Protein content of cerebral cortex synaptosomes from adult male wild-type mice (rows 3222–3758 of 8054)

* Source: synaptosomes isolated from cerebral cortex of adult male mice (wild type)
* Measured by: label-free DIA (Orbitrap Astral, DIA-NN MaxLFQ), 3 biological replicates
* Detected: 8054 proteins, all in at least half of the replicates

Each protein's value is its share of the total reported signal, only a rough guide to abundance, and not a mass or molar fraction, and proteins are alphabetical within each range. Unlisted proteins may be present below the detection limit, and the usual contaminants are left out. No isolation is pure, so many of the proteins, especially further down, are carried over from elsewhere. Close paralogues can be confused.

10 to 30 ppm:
* Aass, Alpha-aminoadipic semialdehyde synthase, mitochondrial
* Abca5, Cholesterol transporter ABCA5
* Abca7, ATP-binding cassette sub-family A member 7
* Abcb10, ATP-binding cassette sub-family B member 10, mitochondrial
* Abcb9, ABC-type oligopeptide transporter ABCB9
* Abcf2, ATP-binding cassette sub-family F member 2
* Abhd3, Phospholipase ABHD3
* Abi3, ABI gene family member 3
* Ablim3, Actin-binding LIM protein 3
* Acan, Aggrecan core protein
* Acbd5, Acyl-CoA-binding domain-containing protein 5
* Acbd6, Acyl-CoA-binding domain-containing protein 6
* Acot1, Acyl-coenzyme A thioesterase 1
* Acp2, Lysosomal acid phosphatase
* Acsl5, Long-chain-fatty-acid--CoA ligase 5
* Acss2, Acetyl-coenzyme A synthetase, cytoplasmic
* Acy1, Aminoacylase-1
* Adck5, Uncharacterized aarF domain-containing protein kinase 5
* Adgrb2, Adhesion G protein-coupled receptor B2
* Adgrb3, Adhesion G protein-coupled receptor B3
* Adhfe1, Hydroxyacid-oxoacid transhydrogenase, mitochondrial
* Afg1l, AFG1-like ATPase
* Agfg2, Arf-GAP domain and FG repeat-containing protein 2
* Ago2, Protein argonaute-2
* Agpat4, 1-acyl-sn-glycerol-3-phosphate acyltransferase delta
* Ahi1, Jouberin
* Aida, Axin interactor, dorsalization-associated protein
* Akap12, A-kinase anchor protein 12
* Akt2, RAC-beta serine/threonine-protein kinase
* Alyref, THO complex subunit 4
* Ampd3, AMP deaminase 3
* Ankmy2, Ankyrin repeat and MYND domain-containing protein 2
* Ankrd27, Ankyrin repeat domain-containing protein 27
* Ankrd34a
* Ankrd63, Ankyrin repeat domain-containing protein 63
* Anln, Anillin
* Ano8, Anoctamin-8
* Ap3b1, AP-3 complex subunit beta-1
* Ap3s2, AP-3 complex subunit sigma-2
* Arf2, ADP-ribosylation factor 2
* Arfip1, Arfaptin-1
* Arhgap23, Rho GTPase-activating protein 23
* Arhgef4, Rho guanine nucleotide exchange factor 4
* Arhgef9, Rho guanine nucleotide exchange factor 9
* Arih1, E3 ubiquitin-protein ligase ARIH1
* Arih2, E3 ubiquitin-protein ligase ARIH2
* Armcx2, Armadillo repeat-containing X-linked protein 2
* Arpc1b, Actin-related protein 2/3 complex subunit 1B
* Arpin, Arpin
* Asap2, Arf-GAP with SH3 domain, ANK repeat and PH domain-containing protein 2
* Asic1, Acid-sensing ion channel 1
* Aspscr1, Tether containing UBX domain for GLUT4
* Astn2, Astrotactin-2
* Atat1, Alpha-tubulin N-acetyltransferase 1
* Ate1, Arginyl-tRNA--protein transferase 1
* Atg101, Autophagy-related protein 101
* Atg5, Autophagy protein 5
* Atg9a, Autophagy-related protein 9A
* Atox1, Copper transport protein ATOX1
* Atp5pf, ATP synthase peripheral stalk subunit F6, mitochondrial
* B3gat3, Galactosylgalactosylxylosylprotein 3-beta-glucuronosyltransferase 3
* Bax, Apoptosis regulator BAX
* Bckdhb, 2-oxoisovalerate dehydrogenase subunit beta, mitochondrial
* Becn1, Beclin-1
* Bmerb1, bMERB domain-containing protein 1
* Bola1, BolA-like protein 1
* Brcc3, Lys-63-specific deubiquitinase BRCC36
* Bscl2, Seipin
* C1qtnf4, Complement C1q tumor necrosis factor-related protein 4
* C3, Complement C3
* C9orf72, Guanine nucleotide exchange factor C9orf72 homolog
* Ca14, Carbonic anhydrase 14
* Ca7, Carbonic anhydrase 7
* Calcoco1, Calcium-binding and coiled-coil domain-containing protein 1
* Camsap2, Calmodulin-regulated spectrin-associated protein 2
* Carmil1, F-actin-uncapping protein LRRC16A
* Cars2, Probable cysteine--tRNA ligase, mitochondrial
* Castor2, Cytosolic arginine sensor for mTORC1 subunit 2
* Cbs, Cystathionine beta-synthase
* Ccdc124, Coiled-coil domain-containing protein 124
* Ccdc92, Coiled-coil domain-containing protein 92
* Ccm2, Cerebral cavernous malformations protein 2 homolog
* Cdc34, Ubiquitin-conjugating enzyme E2 R1
* Cdh11, Cadherin-11
* Cdk17, Cyclin-dependent kinase 17
* Cept1, Choline/ethanolaminephosphotransferase 1
* Cers1, Ceramide synthase 1
* Cers6, Ceramide synthase 6
* Cfap418, Cilia- and flagella-associated protein 418
* Chkb, Choline/ethanolamine kinase
* Chm, Rab proteins geranylgeranyltransferase component A 1
* Chmp4b, Charged multivesicular body protein 4b
* Cisd3, CDGSH iron-sulfur domain-containing protein 3, mitochondrial
* Clcn3, H(+)/Cl(-) exchange transporter 3
* Cldn12, Claudin-12
* Clec16a, Protein CLEC16A
* Clec2l, C-type lectin domain family 2 member L
* Clic1, Chloride intracellular channel protein 1
* Clstn3, Calsyntenin-3
* Cmas, N-acylneuraminate cytidylyltransferase
* Cmbl, Carboxymethylenebutenolidase homolog
* Cmc1, COX assembly mitochondrial protein homolog
* Cmip, C-Maf-inducing protein
* Cnih2, Protein cornichon homolog 2
* Cnpy3, Protein canopy homolog 3
* Cnst, Consortin
* Coa3, Cytochrome c oxidase assembly factor 3 homolog, mitochondrial
* Commd5, COMM domain-containing protein 5
* Cope, Coatomer subunit epsilon
* Coq7, NADPH-dependent 3-demethoxyubiquinone 3-hydroxylase, mitochondrial
* Cox20, Cytochrome c oxidase assembly protein COX20, mitochondrial
* Cpeb2, Cytoplasmic polyadenylation element-binding protein 2
* Cplx3, Complexin-3
* Cpne2, Copine-2
* Cpne3, Copine-3
* Cpsf6, Cleavage and polyadenylation specificity factor subunit 6
* Cr1l, Complement component receptor 1-like protein
* Crbn, Protein cereblon
* Crot, Peroxisomal carnitine O-octanoyltransferase
* Crtac1, Cartilage acidic protein 1
* Csl
* Csmd2
* Cyth1, Cytohesin-1
* Daam2, Disheveled-associated activator of morphogenesis 2
* Dab1, Disabled homolog 1
* Daglb, Diacylglycerol lipase-beta
* Dcaf7, DDB1- and CUL4-associated factor 7
* Dcps, m7GpppX diphosphatase
* Dcun1d3, DCN1-like protein 3
* Ddhd2, Triacylglycerol hydrolase DDHD2
* Ddx19a, ATP-dependent RNA helicase DDX19A
* Ddx25, ATP-dependent RNA helicase DDX25
* Ddx46, Probable ATP-dependent RNA helicase DDX46
* Derl1, Derlin-1
* Dgka, Diacylglycerol kinase alpha
* Dgkg, Diacylglycerol kinase gamma
* Dhdh, Trans-1,2-dihydrobenzene-1,2-diol dehydrogenase
* Dhx15, ATP-dependent RNA helicase DHX15
* Dmac1, Distal membrane-arm assembly complex protein 1
* Dnajb14, DnaJ homolog subfamily B member 14
* Dnajc13
* Dnajc19, Mitochondrial import inner membrane translocase subunit TIM14
* Dnajc3, DnaJ homolog subfamily C member 3
* Dnajc30, DnaJ homolog subfamily C member 30, mitochondrial
* Dolpp1, Dolichyldiphosphatase 1
* Dpp7, Dipeptidyl peptidase 2
* Drg1, Developmentally-regulated GTP-binding protein 1
* Dvl3, Segment polarity protein dishevelled homolog DVL-3
* Dyrk1a, Dual specificity tyrosine-phosphorylation-regulated kinase 1A
* Dzank1, Double zinc ribbon and ankyrin repeat-containing protein 1
* Ecsit, Evolutionarily conserved signaling intermediate in Toll pathway, mitochondrial
* Eefsec, Selenocysteine-specific elongation factor
* Ehbp1, EH domain-binding protein 1
* Eif1ax, Eukaryotic translation initiation factor 1A, X-chromosomal
* Eif2b5, Translation initiation factor eIF2B subunit epsilon
* Elp1, Elongator complex protein 1
* Elp4, Elongator complex protein 4
* Eml1, Echinoderm microtubule-associated protein-like 1
* Eml2, Echinoderm microtubule-associated protein-like 2
* Enpp5, Ectonucleotide pyrophosphatase/phosphodiesterase family member 5
* Ephb6, Ephrin type-B receptor 6
* Eps15, Epidermal growth factor receptor substrate 15
* Eps8, Epidermal growth factor receptor kinase substrate 8
* Erlin1, Erlin-1
* Evl, Ena/VASP-like protein
* Exoc6, Exocyst complex component 6
* F3, Tissue factor
* Faim2, Protein lifeguard 2
* Fam120c, Constitutive coactivator of PPAR-gamma-like protein 2
* Fam13c, Protein FAM13C
* Fbxo21, F-box only protein 21
* Fbxo3, F-box only protein 3
* Fbxo44, F-box only protein 44
* Fbxo6, F-box only protein 6
* Fhip2b, FHF complex subunit HOOK-interacting protein 2B
* Fhl2, Four and a half LIM domains protein 2
* Fkbp5, Peptidyl-prolyl cis-trans isomerase FKBP5
* Flad1, FAD synthase
* Flii, Protein flightless-1 homolog
* Fmr1, Fragile X messenger ribonucleoprotein 1
* Folh1, Glutamate carboxypeptidase 2
* Frk, Tyrosine-protein kinase FRK
* Frmd4a, FERM domain-containing protein 4A
* Fto, Alpha-ketoglutarate-dependent dioxygenase FTO
* G3bp1, Ras GTPase-activating protein-binding protein 1
* Gab2, GRB2-associated-binding protein 2
* Gabarap, Gamma-aminobutyric acid receptor-associated protein
* Gabra4, Gamma-aminobutyric acid receptor subunit alpha-4
* Gal3st3, Galactose-3-O-sulfotransferase 3
* Galnt1, Polypeptide N-acetylgalactosaminyltransferase 1
* Galnt16, Polypeptide N-acetylgalactosaminyltransferase 16
* Gan, Gigaxonin
* Garem1, GRB2-associated and regulator of MAPK protein
* Gas2l1, GAS2-like protein 1
* Gbe1, 1,4-alpha-glucan-branching enzyme
* Gcc2, GRIP and coiled-coil domain-containing protein 2
* Gclm, Glutamate--cysteine ligase regulatory subunit
* Gcn1, Stalled ribosome sensor GCN1
* Gdap2, Ganglioside-induced differentiation-associated protein 2
* Gfm2, Ribosome-releasing factor 2, mitochondrial
* Gfod1, Glucose-fructose oxidoreductase domain-containing protein 1
* Ggps1, Geranylgeranyl pyrophosphate synthase
* Gid8, Glucose-induced degradation protein 8 homolog
* Glrx5, Glutaredoxin-related protein 5, mitochondrial
* Gm2a, Ganglioside GM2 activator
* Gmds, GDP-mannose 4,6 dehydratase
* Gmppa, Mannose-1-phosphate guanylyltransferase regulatory subunit alpha
* Golga2, Golgin subfamily A member 2
* Golga7, Golgin subfamily A member 7
* Gpc4, Glypican-4
* Gpc5, Glypican-5
* Grid1, Glutamate receptor ionotropic, delta-1
* Grk3, G protein-coupled receptor kinase 3
* Grk6, G protein-coupled receptor kinase 6
* Grm1, Metabotropic glutamate receptor 1
* Grsf1, G-rich sequence factor 1
* Gtf2i, General transcription factor II-I
* Gtpbp1, GTP-binding protein 1
* Gucy1a1, Guanylate cyclase soluble subunit alpha-1
* Gyg1, Glycogenin-1
* Hapln2, Hyaluronan and proteoglycan link protein 2
* Hars2, Histidine--tRNA ligase, mitochondrial
* Hdac11, Histone deacetylase 11
* Hdgf, Hepatoma-derived growth factor
* Hectd1, E3 ubiquitin-protein ligase HECTD1
* Hectd3, E3 ubiquitin-protein ligase HECTD3
* Hikeshi, Protein Hikeshi
* Hnrnph2, Heterogeneous nuclear ribonucleoprotein H2
* Hnrnpll, Heterogeneous nuclear ribonucleoprotein L-like
* Hspa12b, Heat shock 70 kDa protein 12B
* Hspa13, Heat shock 70 kDa protein 13
* Ids, Iduronate 2-sulfatase
* Igkc, Immunoglobulin kappa constant
* Iglon5, IgLON family member 5
* Igsf11, Immunoglobulin superfamily member 11
* Igsf9b, Protein turtle homolog B
* Ilk, Scaffold protein ILK
* Inpp5f, Phosphatidylinositide phosphatase SAC2
* Ipcef1, Interactor protein for cytohesin exchange factors 1
* Isca2, Iron-sulfur cluster assembly 2 homolog, mitochondrial
* Iscu, Iron-sulfur cluster assembly enzyme ISCU
* Itgb1, Integrin beta-1
* Itsn2, Intersectin-2
* Jcad, Junctional cadherin 5-associated protein
* Kcmf1, E3 ubiquitin-protein ligase KCMF1
* Kcnc3, Voltage-gated potassium channel KCNC3
* Kcnk1, Potassium channel subfamily K member 1
* Kcnn2, Small conductance calcium-activated potassium channel protein 2
* Kcnn3, Small conductance calcium-activated potassium channel protein 3
* Kcnt1, Potassium channel subfamily T member 1
* Kctd4, BTB/POZ domain-containing protein KCTD4
* Kdelr1, ER lumen protein-retaining receptor 1
* Kdsr, 3-ketodihydrosphingosine reductase
* Kif3c, Kinesin-like protein KIF3C
* Kif5a, Kinesin heavy chain isoform 5A
* Kifap3, Kinesin-associated protein 3
* Klhl22, Kelch-like protein 22
* Lactb2, Endoribonuclease LACTB2
* Larp1, La-related protein 1
* Lclat1, Lysocardiolipin acyltransferase 1
* Lgals1, Galectin-1
* Lgmn, Legumain
* Lhfpl4, LHFPL tetraspan subfamily member 4 protein
* Lhpp, Phospholysine phosphohistidine inorganic pyrophosphate phosphatase
* Lman2l, VIP36-like protein
* Lmbrd2, G-protein coupled receptor-associated protein LMBRD2
* Lrfn4, Leucine-rich repeat and fibronectin type-III domain-containing protein 4
* Lrp1b, Low-density lipoprotein receptor-related protein 1B
* Lrrc40, Leucine-rich repeat-containing protein 40
* Lrrc4c, Leucine-rich repeat-containing protein 4C
* Lrrtm3, Leucine-rich repeat transmembrane neuronal protein 3
* Lsm4, U6 snRNA-associated Sm-like protein LSm4
* Lyplal1, Lysophospholipase-like protein 1
* Lysmd1, LysM and putative peptidoglycan-binding domain-containing protein 1
* Man1b1, Endoplasmic reticulum mannosyl-oligosaccharide 1,2-alpha-mannosidase
* Manbal, Protein MANBAL
* Map2k6, Dual specificity mitogen-activated protein kinase kinase 6
* Map3k7, Mitogen-activated protein kinase kinase kinase 7
* Map7, Ensconsin
* Mapk9, Mitogen-activated protein kinase 9
* Mark4, MAP/microtubule affinity-regulating kinase 4
* Mast3, Microtubule-associated serine/threonine-protein kinase 3
* Mbnl2, Muscleblind-like protein 2
* Mcur1, Mitochondrial calcium uniporter regulator 1
* Mdga2, MAM domain-containing glycosylphosphatidylinositol anchor protein 2
* Meak7, MTOR-associated protein MEAK7
* Metap2, Methionine aminopeptidase 2
* Mfsd6, Major facilitator superfamily domain-containing protein 6
* Mgrn1, E3 ubiquitin-protein ligase MGRN1
* Mib1, E3 ubiquitin-protein ligase MIB1
* Micos10, MICOS complex subunit Mic10
* Mien1, Migration and invasion enhancer 1
* Minpp1, Multiple inositol polyphosphate phosphatase 1
* Mios, GATOR2 complex protein MIOS
* Mix23, Protein MIX23
* Mon1a, Vacuolar fusion protein MON1 homolog A
* Mon2, Protein MON2 homolog
* Mpdu1, Mannose-P-dolichol utilization defect 1 protein
* Mpv17, Mitochondrial inner membrane protein Mpv17
* Mrpl12, Large ribosomal subunit protein bL12m
* Mrpl15, Large ribosomal subunit protein uL15m
* Mrpl16, Large ribosomal subunit protein uL16m
* Mrpl19, Large ribosomal subunit protein bL19m
* Mrpl21, Large ribosomal subunit protein bL21m
* Mrpl23, Large ribosomal subunit protein uL23m
* Mrpl24, Large ribosomal subunit protein uL24m
* Mrpl38, Large ribosomal subunit protein mL38
* Mrpl44, Large ribosomal subunit protein mL44
* Mrpl45, Large ribosomal subunit protein mL45
* Mrps15, Small ribosomal subunit protein uS15m
* Mrps16, Small ribosomal subunit protein bS16m
* Mrs2, Magnesium transporter MRS2 homolog, mitochondrial
* Mrtfb, Myocardin-related transcription factor B
* Msi2, RNA-binding protein Musashi homolog 2
* Mterf2, Transcription termination factor 2, mitochondrial
* Mtif2, Translation initiation factor IF-2, mitochondrial
* Mtr, Methionine synthase
* Mvk, Mevalonate kinase
* Myrip, Rab effector MyRIP
* Naa25, N-alpha-acetyltransferase 25, NatB auxiliary subunit
* Nat8l, N-acetylaspartate synthetase
* Ndufaf3, NADH dehydrogenase [ubiquinone] 1 alpha subcomplex assembly factor 3
* Ndufaf5, Arginine-hydroxylase NDUFAF5, mitochondrial
* Ndufaf7, Protein arginine methyltransferase NDUFAF7, mitochondrial
* Ndufb2, NADH dehydrogenase [ubiquinone] 1 beta subcomplex subunit 2, mitochondrial
* Necap2, Adaptin ear-binding coat-associated protein 2
* Nlrx1, NLR family member X1
* Nme3, Nucleoside diphosphate kinase 3
* Nme7, Nucleoside diphosphate kinase homolog 7
* Npepl1, Probable aminopeptidase NPEPL1
* Nqo2, Ribosyldihydronicotinamide dehydrogenase [quinone]
* Nrbp1, Nuclear receptor-binding protein
* Nrdc, Nardilysin
* Nsg2, Neuronal vesicle trafficking-associated protein 2
* Nsmf, NMDA receptor synaptonuclear signaling and neuronal migration factor
* Nt5c3b, 7-methylguanosine phosphate-specific 5'-nucleotidase
* Nt5e, 5'-nucleotidase
* Nt5m, 5'(3')-deoxyribonucleotidase, mitochondrial
* Ntng2, Netrin-G2
* Nubpl, Iron-sulfur cluster transfer protein NUBPL
* Nucb1, Nucleobindin-1
* Nudt21, Cleavage and polyadenylation specificity factor subunit 5
* Nudt5, ADP-sugar pyrophosphatase
* Nudt9, ADP-ribose pyrophosphatase, mitochondrial
* Nup62, Nuclear pore glycoprotein p62
* Odr4, Protein odr-4 homolog
* Ogfr, Opioid growth factor receptor
* Os9, Protein OS-9
* Osbpl2, Oxysterol-binding protein-related protein 2
* Oxa1l, Mitochondrial inner membrane protein OXA1L
* Oxsm, 3-oxoacyl-[acyl-carrier-protein] synthase, mitochondrial
* P33monox, Putative monooxygenase p33MONOX
* Pacsin3, Protein kinase C and casein kinase II substrate protein 3
* Pcdh17
* Pcdhga11
* Pcna, Proliferating cell nuclear antigen
* Pcp4, Calmodulin regulator protein PCP4
* Pcsk1n, ProSAAS
* Pdcd5, Programmed cell death protein 5
* Pde8b, High affinity cAMP-specific and IBMX-insensitive 3',5'-cyclic phosphodiesterase 8B
* Pdzd8, PDZ domain-containing protein 8
* Pfdn5, Prefoldin subunit 5
* Phkg1, Phosphorylase b kinase gamma catalytic chain, skeletal muscle/heart isoform
* Phldb1, Pleckstrin homology-like domain family B member 1
* Phyhd1, Phytanoyl-CoA dioxygenase domain-containing protein 1
* Pip5k1a, Phosphatidylinositol 4-phosphate 5-kinase type-1 alpha
* Pla2g15, Lysosomal phospholipase A and acyltransferase
* Plcl1, Inactive phospholipase C-like protein 1
* Pld1, Phospholipase D1
* Pld2, Phospholipase D2
* Plppr3, Phospholipid phosphatase-related protein type 3
* Pnpt1, Polyribonucleotide nucleotidyltransferase 1, mitochondrial
* Ppm1b, Protein phosphatase 1B
* Ppp1r16a, Protein phosphatase 1 regulatory subunit 16A
* Ppp1r1b, Protein phosphatase 1 regulatory subunit 1B
* Ppp1r3f, Protein phosphatase 1 regulatory subunit 3F
* Ppp4r3a, Serine/threonine-protein phosphatase 4 regulatory subunit 3A
* Prickle1, Prickle-like protein 1
* Prkab2, 5'-AMP-activated protein kinase subunit beta-2
* Prr7, Proline-rich protein 7
* Prrc1, Protein PRRC1
* Psen1, Presenilin-1
* Psme3, Proteasome activator complex subunit 3
* Psmf1, Proteasome inhibitor PI31 subunit
* Pspc1, Paraspeckle component 1
* Ptbp2, Polypyrimidine tract-binding protein 2
* Ptp4a1, Protein tyrosine phosphatase type IVA 1
* Purg, Purine-rich element-binding protein gamma
* Pzp, Pregnancy zone protein
* Qars1, Glutamine--tRNA ligase
* Rab33a, Ras-related protein Rab-33A
* Rab9a, Ras-related protein Rab-9A
* Rabep2, Rab GTPase-binding effector protein 2
* Rabgef1, Rab5 GDP/GTP exchange factor
* Rabif, Guanine nucleotide exchange factor MSS4
* Rasa3, Ras GTPase-activating protein 3
* Rbbp7, Histone-binding protein RBBP7
* Rbfox3, RNA binding protein fox-1 homolog 3
* Rbmx, RNA-binding motif protein, X chromosome
* Rbp1, Retinol-binding protein 1
* Rfk, Riboflavin kinase
* Rgs12, Regulator of G-protein signaling 12
* Rims4, Regulating synaptic membrane exocytosis protein 4
* Ripor1, Rho family-interacting cell polarization regulator 1
* Rmc1, Regulator of MON1-CCZ1 complex
* Romo1, Reactive oxygen species modulator 1
* Rpl37a, Large ribosomal subunit protein eL43
* Rplp2, Large ribosomal subunit protein P2
* Rtn4rl2, Reticulon-4 receptor-like 2
* Rundc3a, RUN domain-containing protein 3A
* Sae1, SUMO-activating enzyme subunit 1
* Sarm1, NAD(+) hydrolase SARM1
* Sarnp, SAP domain-containing ribonucleoprotein
* Sash1, SAM and SH3 domain-containing protein 1
* Sbds, Ribosome maturation protein SBDS
* Scamp2, Secretory carrier-associated membrane protein 2
* Scd2, Stearoyl-CoA desaturase 2
* Scn1a, Sodium channel protein type 1 subunit alpha
* Sco1, Protein SCO1 homolog, mitochondrial
* Sco2, Protein SCO2 homolog, mitochondrial
* Sec14l1, SEC14-like protein 1
* Selenot, Thioredoxin reductase-like selenoprotein T
* Sema4a, Semaphorin-4A
* Serpina1a, Alpha-1-antitrypsin 1-1
* Serpinh1, Serpin H1
* Sez6l, Seizure 6-like protein
* Sf1, Splicing factor 1
* Sf3b6, Splicing factor 3B subunit 6
* Sgpl1, Sphingosine-1-phosphate lyase 1
* Sgsm1, Small G protein signaling modulator 1
* Sh2b1, SH2B adapter protein 1
* Shc3, SHC-transforming protein 3
* Shisa9, Protein shisa-9
* Skic8, Superkiller complex protein 8
* Slc20a1, Sodium-dependent phosphate transporter 1
* Slc25a14, Brain mitochondrial carrier protein 1
* Slc25a44, Solute carrier family 25 member 44
* Slc27a1, Long-chain fatty acid transport protein 1
* Slc27a2, Long-chain fatty acid transport protein 2
* Slc37a4
* Slc39a6, Zinc transporter ZIP6
* Slc4a7, Sodium bicarbonate cotransporter 3
* Slc6a3, Sodium-dependent dopamine transporter
* Slc6a6, Sodium- and chloride-dependent taurine transporter
* Slco1c1, Solute carrier organic anion transporter family member 1C1
* Slitrk5, SLIT and NTRK-like protein 5
* Snapin, SNARE-associated protein Snapin
* Snf8, Vacuolar-sorting protein SNF8
* Snx15, Sorting nexin-15
* Snx16, Sorting nexin-16
* Snx18, Sorting nexin-18
* Snx25, Sorting nexin-25
* Sos1, Son of sevenless homolog 1
* Spcs1, Signal peptidase complex subunit 1
* Specc1l, Cytospin-A
* Sphk2, Sphingosine kinase 2
* Spryd7, SPRY domain-containing protein 7
* Srp72
* Srsf1, Serine/arginine-rich splicing factor 1
* Ssr3, Translocon-associated protein subunit gamma
* Stk24, Serine/threonine-protein kinase 24
* Stk38l, Serine/threonine-protein kinase 38-like
* Stmn3, Stathmin-3
* Supv3l1, ATP-dependent RNA helicase SUPV3L1, mitochondrial
* Svip, Small VCP/p97-interacting protein
* Swap70, Switch-associated protein 70
* Syt13, Synaptotagmin-13
* Syt5, Synaptotagmin-5
* Taok2, Serine/threonine-protein kinase TAO2
* Tars2, Threonine--tRNA ligase, mitochondrial
* Tbc1d10a, TBC1 domain family member 10A
* Tbc1d17, TBC1 domain family member 17
* Tbc1d5, TBC1 domain family member 5
* Tbc1d9b, TBC1 domain family member 9B
* Tbca, Tubulin-specific chaperone A
* Tbce, Tubulin-specific chaperone E
* Tcerg1, Transcription elongation regulator 1
* Tcp11l1, T-complex protein 11-like protein 1
* Tecpr2
* Tgfbrap1, Transforming growth factor-beta receptor-associated protein 1
* Tial1, Nucleolysin TIAR
* Timm8b, Mitochondrial import inner membrane translocase subunit Tim8 B
* Timmdc1, Complex I assembly factor TIMMDC1, mitochondrial
* Tk2, Thymidine kinase 2, mitochondrial
* Tkfc, Triokinase/FMN cyclase
* Tm9sf1, Transmembrane 9 superfamily member 1
* Tmeff2, Tomoregulin-2
* Tmem115, Transmembrane protein 115
* Tmem132a, Transmembrane protein 132A
* Tmem38a, Trimeric intracellular cation channel type A
* Tmem59l, Transmembrane protein 59-like
* Tnks, Poly [ADP-ribose] polymerase tankyrase-1
* Tnks1bp1, 182 kDa tankyrase-1-binding protein
* Tomm34, Mitochondrial import receptor subunit TOM34
* Top3b, DNA topoisomerase 3-beta-1
* Tra2b, Transformer-2 protein homolog beta
* Trappc11, Trafficking protein particle complex subunit 11
* Trim44, Tripartite motif-containing protein 44
* Trpm3, Transient receptor potential cation channel subfamily M member 3
* Tsr2, Pre-rRNA-processing protein TSR2 homolog
* Ttc1, Tetratricopeptide repeat protein 1
* Ttc38, Tetratricopeptide repeat protein 38
* Ttc9, Tetratricopeptide repeat protein 9A
* Ttc9b, Tetratricopeptide repeat protein 9B
* Ttll12, Tubulin--tyrosine ligase-like protein 12
* Ttyh2, Protein tweety homolog 2
* Txn2, Thioredoxin, mitochondrial
* U2af1, Splicing factor U2AF 35 kDa subunit
* Ube2q1, Ubiquitin-conjugating enzyme E2 Q1
* Ubl4a, Ubiquitin-like protein 4A
* Ublcp1, Ubiquitin-like domain-containing CTD phosphatase 1
* Ufl1, E3 UFM1-protein ligase 1
* Ugt8, 2-hydroxyacylsphingosine 1-beta-galactosyltransferase
* Unc13c, Protein unc-13 homolog C
* Usp10, Ubiquitin carboxyl-terminal hydrolase 10
* Usp20, Ubiquitin carboxyl-terminal hydrolase 20
* Usp24, Ubiquitin carboxyl-terminal hydrolase 24
* Utrn
* Vps33b, Vacuolar protein sorting-associated protein 33B
* Vps9d1, VPS9 domain-containing protein 1
* Vwa5a, von Willebrand factor A domain-containing protein 5A
* Washc4, WASH complex subunit 4
* Washc5, WASH complex subunit 5
* Wdr11, WD repeat-containing protein 11
* Wdr41, WD repeat-containing protein 41
* Wdr44, WD repeat-containing protein 44
* Wdr45, WD repeat domain phosphoinositide-interacting protein 4
* Wdr45b, WD repeat domain phosphoinositide-interacting protein 3
* Wdr77, Methylosome protein WDR77
* Xkr4, XK-related protein 4
* Xrn2, 5'-3' exoribonuclease 2
* Yipf5, Protein YIPF5
* Yjefn3, YjeF N-terminal domain-containing protein 3
* Yme1l1, ATP-dependent zinc metalloprotease YME1L1
* Ythdf2, YTH domain-containing family protein 2
* Zc3h7b
* Zyg11b, Protein zyg-11 homolog B